**Proteome of mouse hematopoietic progenitor cells carrying Csnk1a1 modifications (1 to 439 of 6596)**

Mouse hematopoietic progenitor cells were profiled, pooling four Csnk1a1 genotypes: wild-type, a heterozygous floxed control, a Cre-excised haploinsufficient line, and an E98V point mutant. Csnk1a1 encodes casein kinase 1 alpha, a serine/threonine kinase that primes beta-catenin for degradation and influences p53 signalling. The gene lies in the region lost in del(5q) myelodysplastic syndrome, and E98V is a recurrent mutation in that disease.

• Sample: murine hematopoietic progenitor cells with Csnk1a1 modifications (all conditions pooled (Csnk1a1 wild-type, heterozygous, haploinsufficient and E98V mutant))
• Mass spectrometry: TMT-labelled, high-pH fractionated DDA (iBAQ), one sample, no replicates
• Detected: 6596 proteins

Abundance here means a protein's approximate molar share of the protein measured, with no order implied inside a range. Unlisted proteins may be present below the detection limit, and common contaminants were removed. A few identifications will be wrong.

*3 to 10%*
Symbol	Accession
H4c1	P62806

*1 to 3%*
Gene	Accession
Actb	P60710
Gapdh	P16858
H2ac21	Q64522
H2ax	P27661
H2az2/H2az1	Q3THW5
H2bc12/H2bc7/Hist1h2bp/…	Q8CGP1
H3-3a/H3-5	P84244
H3c2/H3c1	P84228
Hist1h2af/Hist1h2ap/Hist1h2ao/…	Q8CGP5

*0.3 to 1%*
Gene	Protein id
Actbl2	Q8BFZ3
Aldoa	P05064
Cfl1	P18760
Ctsg	P28293
Eef1a1	P10126
Eif4a1	P60843
Eno1	P17182
Gm2a	Q60648
H1-1	P43275
H1-2	P15864
H1-3	P43277
H1-4	P43274
H1-5	P43276
Hsp90ab1	P11499
Hspa5	P20029
Hspa8	P63017
Pfn1	P62962
Pkm	P52480
Ppia	P17742
Ptma	P26350
Rplp2	P99027
Rps27a	P62983
Rps4x	P62702
Rps9	Q6ZWN5
Slc25a5	P51881
Tmsb10/Tmsb4x	Q6ZWY8
Tuba1a	P68369
Tuba1b	P05213
Tuba4a	P68368
Tubb2a/Tubb2b	Q7TMM9
Tubb4b	P68372
Tubb5	P99024

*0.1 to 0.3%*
Gene name	Accession
Aldh2	P47738
Anp32a	O35381
Anp32b	Q9EST5
Anxa2	P07356
Arf3/Arf1/Arf2	P61205
Arhgdia	Q99PT1
Arhgdib	Q61599
Atp5f1a	Q03265
Atp5f1b	P56480
Atp5f1c	Q91VR2
Atp5f1d	Q9D3D9
Atp5mg	Q9CPQ8
Atp5pf	P97450
Atp5po	Q9DB20
Banf1	O54962
Calm3/Calm2/Calm1	P0DP28
Calr	P14211
Canx	P35564
Cbx3	P23198
Cox5b	P19536
Cox7a2	P48771
Ddx5	Q61656
Eef2	P58252
Eif4a2	P10630
Eif5a/Eif5a2	P63242
Eno3	P21550
Gpi	P06745
Hmgb1	P63158
Hmgb2	P30681
Hmgn2	P09602
Hnrnpa1	P49312
Hnrnpa2b1	O88569
Hnrnpa3	Q8BG05
Hnrnpf	Q9Z2X1
Hnrnpk	P61979
Hnrnpl	Q8R081
Hnrnpm	Q9D0E1
Hnrnpu	Q8VEK3
Hsp90aa1	P07901
Hsp90b1	P08113
Hspa2	P17156
Hspa9	P38647
Hspd1	P63038
Hspe1	Q64433
Idh2	P54071
Ldha	P06151
Lgals1	P16045
Macroh2a1	Q9QZQ8
Mdh2	P08249
Mif	P34884
Mtx2	O88441
Myh9	Q8VDD5
Myl6	Q60605
Ncl	P09405
Nme1	P15532
Nme2	Q01768
Npm1	Q61937
P4hb	P09103
Pcbp1	P60335
Pcna	P17918
Pdia3	P27773
Pgam1	Q9DBJ1
Pgk1	P09411
Phb1	P67778
Ppib	P24369
Prdx1	P35700
Rac2/Rac3	Q05144
Rack1	P68040
Ran/Rasl2-9	P62827
Rpl10/Rpl10l	Q6ZWV3
Rpl10a	P53026
Rpl11	Q9CXW4
Rpl12	P35979
Rpl13	P47963
Rpl13a	P19253
Rpl14	Q9CR57
Rpl15	Q9CZM2
Rpl17	Q9CPR4
Rpl18	P35980
Rpl18a	P62717
Rpl19	P84099
Rpl22	P67984
Rpl23	P62830
Rpl23a	P62751
Rpl24	Q8BP67
Rpl26	P61255
Rpl27	P61358
Rpl27a	P14115
Rpl28	P41105
Rpl29	P47915
Rpl3	P27659
Rpl30	P62889
Rpl31	P62900
Rpl32	P62911
Rpl34	Q9D1R9
Rpl35	Q6ZWV7
Rpl35a	O55142
Rpl36a	P83882
Rpl38	Q9JJI8
Rpl4	Q9D8E6
Rpl5	P47962
Rpl6	P47911
Rpl7	P14148
Rpl7a	P12970
Rpl8	P62918
Rpl9	P51410
Rplp0	P14869
Rplp1	P47955
Rps10	P63325
Rps11	P62281
Rps12	P63323
Rps13	P62301
Rps14	P62264
Rps15a	P62245
Rps16	P14131
Rps17	P63276
Rps18	P62270
Rps19	Q9CZX8
Rps2	P25444
Rps20	P60867
Rps23	P62267
Rps24	P62849
Rps25	P62852
Rps26	P62855
Rps27l	Q6ZWY3
Rps28	P62858
Rps3	P62908
Rps3a	P97351
Rps5	P97461
Rps6	P62754
Rps7	P62082
Rps8	P62242
Rpsa	P14206
Serpinb1a	Q9D154
Set	Q9EQU5
Shmt2	Q9CZN7
Slc25a3	Q8VEM8
Slc25a4	P48962
Snrpd1	P62315
Snrpg	P62309
Sod1	P08228
Stmn1	P54227
Sumo2	P61957
Tardbp	Q921F2
Tkt	P40142
Tpi1	P17751
Tpm3-rs7	D3Z2H9
Tuba8	Q9JJZ2
Tubb3	Q9ERD7
Tubb4a	Q9D6F9
Tubb6	Q922F4
Txn	P10639
Vdac1	Q60932
Vdac2	Q60930
Vim	P20152
Ywhab	Q9CQV8
Ywhae	P62259
Ywhag	P61982
Ywhah	P68510
Ywhaq	P68254
Ywhaz	P63101

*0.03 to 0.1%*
Gene name	Accession
Acadl	P51174
Acads	Q07417
Acat1	Q8QZT1
Aco2	Q99KI0
Actr2	P61161
Ahcy	P50247
Akr1b1	P45376
Aldoc	P05063
Anp32e	P97822
Anxa1	P10107
Arf4	P61750
Arf5	P84084
Arpc2	Q9CVB6
Arpc4	P59999
Atp5f1e	P56382
Atp5if1	O35143
Atp5me	Q06185
Atp5mf	P56135
Atp5mj	P56379
Atp5mk	Q78IK2
Atp5pb	Q9CQQ7
Atp5pd	Q9DCX2
B2m	P01887
Bcap31	Q61335
Btf3	Q64152
Cacybp	Q9CXW3
Cbx5	Q61686
Cct2	P80314
Cct3	P80318
Cct4	P80315
Cct5	P80316
Cct6a	P80317
Cct7	P80313
Cct8	P42932
Cd63	P41731
Cdc42	P60766
Cdk6	Q64261
Cfl2	P45591
Clic1	Q9Z1Q5
Clta	O08585
Coro1a	O89053
Cox4i1	P19783
Cox5a	P12787
Cox6c	Q9CPQ1
Cox7c	P17665
Cs	Q9CZU6
Cyb5b	Q9CQX2
Cycs	P62897
Dad1	P61804
Dars1	Q922B2
Dbi	P31786
Ddost	O54734
Ddx17	Q501J6
Ddx21	Q9JIK5
Ddx39a	Q8VDW0
Ddx39b	Q9Z1N5
Ddx3x/D1Pas1	Q62167
Ddx3y	Q62095
Dld	O08749
Dlst	Q9D2G2
Dstn	Q9R0P5
Dynll1	P63168
Eef1b	O70251
Eef1d	P57776
Eef1g	Q9D8N0
Eif4a3	Q91VC3
Elavl1	P70372
Erh	P84089
Ero1a	Q8R180
Erp29	P57759
Etfa	Q99LC5
Etfb	Q9DCW4
F13a1	Q8BH61
Fam107b	Q3TGF2
Fam162a	Q9D6U8
Fbl	P35550
Fcer1g	P20491
Fh	P97807
Fth1	P09528
Ftl1	P29391
Gdi2	Q61598
Glud1	P26443
Gmfg	Q9ERL7
Gnai2	P08752
Gnb1	P62874
Gnb2	P62880
Gng12	Q9DAS9
Got2	P05202
H2-K1	P01901
H2-L	P01897
Hadha	Q8BMS1
Hadhb	Q99JY0
Hdgf	P51859
Hmga1	P17095
Hmgb3	O54879
Hnrnpa0	Q9CX86
Hnrnpab	Q99020
Hnrnpc	Q9Z204
Hnrnpd	Q60668
Hnrnph1	O35737
Hnrnph2	P70333
Hprt1	P00493
Hsd17b10	O08756
Hspa1a/Hspa1b	Q61696
Hyou1	Q9JKR6
Idh3a	Q9D6R2
Ifitm2	Q99J93
Ifitm3	Q9CQW9
Immt	Q8CAQ8
Impdh2	P24547
Khdrbs1	Q60749
Khsrp	Q3U0V1
Lbr	Q3U9G9
Lcp1	Q61233
Lmnb1	P14733
Lrrc59	Q922Q8
Mcm2	P97310
Mcm3	P25206
Mcm4	P49717
Mcm5	P49718
Mcm6	P97311
Mcm7	Q61881
Mdh1	P14152
Mlec	Q6ZQI3
Mrpl12	Q9DB15
Msn	P26041
Mtco2	P00405
Mtpn	P62774
Mybbp1a	Q7TPV4
Myl12b/Myl9	Q3THE2
Ndufa4	Q62425
Nono	Q99K48
Oxct1	Q9D0K2
Pa2g4	P50580
Pabpc1	P29341
Paics	Q9DCL9
Park7	Q99LX0
Pcbp2	Q61990
Pdia4	P08003
Pdia6	Q922R8
Pebp1	P70296
Pfkl	P12382
Pfkp	Q9WUA3
Pgd	Q9DCD0
Phb2	O35129
Phgdh	Q61753
Pnp	P23492
Prdx2	Q61171
Prdx4	O08807
Prdx6	O08709
Prkcsh	O08795
Prpf19	Q99KP6
Psat1	Q99K85
Psma1	Q9R1P4
Psma3	O70435
Psma5	Q9Z2U1
Psma7	Q9Z2U0
Psme1	P97371
Ptbp1	P17225
Ptbp3	Q8BHD7
Ptges3	Q9R0Q7
Rab11b	P46638
Rab1a	P62821
Rab1b	Q9D1G1
Rab2a	P53994
Rab6a	P35279
Rab7a	P51150
Rac1	P63001
Raly	Q64012
Ranbp1	P34022
Rap1a	P62835
Rap1b	Q99JI6
Rbbp4	Q60972
Rbbp7	Q60973
Rbp1	Q00915
Rcc2	Q8BK67
Rhoa	Q9QUI0
Rpl21	O09167
Rpl37	Q9D823
Rpn1	Q91YQ5
Rpn2	Q9DBG6
Rps15	P62843
Rps21	Q9CQR2
Rps29	P62274
Ruvbl1	P60122
Ruvbl2	Q9WTM5
Sdha	Q8K2B3
Sdhb	Q9CQA3
Sec61b	Q9CQS8
Serbp1	Q9CY58
Sfpq	Q8VIJ6
Sh3bgrl3	Q91VW3
Snd1	Q78PY7
Snrpd2	P62317
Snrpd3	P62320
Snrpe	P62305
Snu13	Q9D0T1
Sod2	P09671
Srsf1	Q6PDM2
Srsf2	Q62093
Srsf3	P84104
Srsf6	Q3TWW8
Ssb	P32067
Ssr1	Q9CY50
Ssr3	Q9DCF9
Ssr4	Q62186
St13	Q99L47
Stip1	Q60864
Sub1	P11031
Syncrip	Q7TMK9
Tagln2	Q9WVA4
Taldo1	Q93092
Tcp1	P11983
Tecr	Q9CY27
Tmed10	Q9D1D4
Tmed2	Q9R0Q3
Tpm1	P58771
Tpm3	P21107
Tpt1	P63028
Trap1	Q9CQN1
Trim28	Q62318
Tubb1	A2AQ07
Tufm	Q8BFR5
Uba1	Q02053
Ube2i	P63280
Ube2l3	P68037
Ubfd1	Q78JW9
Umps	P13439
Uqcrb	Q9D855
Uqcrc1	Q9CZ13
Uqcrc2	Q9DB77
Uqcrq	Q9CQ69
Vamp8	O70404
Vapa	Q9WV55
Vcp	Q01853
Vdac3	Q60931

Histones, actin, tubulins and glycolytic enzymes such as GAPDH, enolase and pyruvate kinase dominate the upper ranks, as expected for proliferating cells. Cathepsin G, a serine protease stored in neutrophil granules and made early in myeloid development, ranks among the most abundant proteins, consistent with myeloid-committed progenitors.